Saccharomyces cerevisiae SDH6 Succinate dehydrogenase assembly factor 1, mitochondrial

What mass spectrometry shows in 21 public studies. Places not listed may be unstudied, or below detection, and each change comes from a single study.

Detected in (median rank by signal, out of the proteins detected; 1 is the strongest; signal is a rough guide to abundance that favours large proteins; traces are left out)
• cultured cells	no. 2000 of 3200 (10 studies, middle half 1200 to 2200)

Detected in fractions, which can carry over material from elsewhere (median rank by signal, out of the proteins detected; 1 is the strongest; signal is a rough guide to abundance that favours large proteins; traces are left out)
• cultured cells, mitochondria	no. 700 of 2700 (2 studies, 600 to 800)

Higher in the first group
• Saccharomyces cerevisiae P1 strain colonies grown 4 days on GMA medium; whi2 deletion vs wild type: 1.5× (n=3)
• Saccharomyces cerevisiae P1 strain colonies grown 4 days on GMA medium; psr1 psr2 double deletion vs wild type: 1.8× (n=3)
• wild-type Saccharomyces cerevisiae cells grown in SCD medium; tunicamycin (4 h) vs untreated, in rpn4 deletion cells: 2.8× (n=4)
• Saccharomyces cerevisiae chemostat cultures at dilution rate 0.2 per hour; nitrogen limitation (C/N 30) vs carbon limitation: 1.4× (n=2)
• Saccharomyces cerevisiae chemostat cultures at dilution rate 0.2 per hour; nitrogen limitation (C/N 50) vs carbon limitation: 1.4× (n=2)
• glucose-limited chemostat cultures of Saccharomyces cerevisiae CEN.PK113-7D; two-compartment scale-down system with glucose gradients vs single well-mixed chemostat: 2.6× (n=18)
• Saccharomyces cerevisiae BY4741 rrp6 deletion cells vs Saccharomyces cerevisiae BY4741 wild-type cells; rrp6 deletion vs wild type, both naive: 4.4× (n=4)
• Saccharomyces cerevisiae BY4741 cells; 2 h glycerol at 37°C vs glucose, wild type: 6.2× (n=4)
• whole-cell homogenate of Saccharomyces cerevisiae (strain SSY122) cells grown in SCD medium; 8 mM DTT (2 h) vs untreated: 3.3× (n=3)
• whole-cell homogenate of Saccharomyces cerevisiae (strain SSY122) cells grown in SCD medium; 2 ug/ml tunicamycin (3 h) vs untreated: 4× (n=3)

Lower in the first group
• Saccharomyces cerevisiae cells grown in synthetic complete glucose medium; ups1Δ vs wild type: 3× (n=4)
• Saccharomyces cerevisiae cells; 2 h recovery vs YPE growth, wild type: 2.1× (n=3)